== S-methyl-5'-thioadenosine phosphorylase (CNAG_00165) in Cryptococcus neoformans [J9VDD8] ==

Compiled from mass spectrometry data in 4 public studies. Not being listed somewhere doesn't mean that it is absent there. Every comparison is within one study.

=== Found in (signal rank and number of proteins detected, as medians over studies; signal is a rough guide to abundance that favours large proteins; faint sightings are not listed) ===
- cultured cells; rank 510 of 2700 (3 studies, 210 to 560)

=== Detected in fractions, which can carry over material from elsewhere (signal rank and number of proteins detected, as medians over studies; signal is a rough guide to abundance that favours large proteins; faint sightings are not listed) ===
- cultured cells, cytoplasm; rank 17 of 820 (1 study)

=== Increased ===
- DMEM at 37°C and 5% CO2 vs YPD at 30°C, wild type, in Cryptococcus neoformans KN99 cells: 3.1× (n=4)